## Bos taurus PRPF40A Pre-mRNA processing factor 40 homolog A [G3MXT3]

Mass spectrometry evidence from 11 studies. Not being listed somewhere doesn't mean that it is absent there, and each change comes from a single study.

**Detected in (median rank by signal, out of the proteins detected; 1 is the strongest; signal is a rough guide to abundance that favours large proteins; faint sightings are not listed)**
peripheral blood lymphocytes; rank 640 of 1900 (1 study)
MDBK cells; rank 1000 of 3100 (1 study)
MDBK cells (Bos taurus with Caprine alphaherpesvirus 1); rank 1000 of 3100 (1 study)
granulosa cells; rank 1300 of 4100 (1 study)
blastocyst; rank 970 of 2200 (2 studies, 780 to 1200)
myoblasts; rank 1500 of 4800 (1 study)
testis; rank 1700 of 4400 (1 study)
cumulus cells; rank 1300 of 2100 (1 study)
arcuate nucleus; rank 2200 of 4300 (1 study)
anterior pituitary; rank 2100 of 3800 (1 study)

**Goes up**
pools of 4 in vivo-developed embryos from Holstein donor cows | blastocyst vs 8-12 cell stage | quantified only in blastocyst (n=4)

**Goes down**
primary bovine myoblast lines derived from skeletal muscle and expanded in culture | conventional differentiation medium vs undifferentiated myoblasts in myoblast medium | 1.4x (n=2)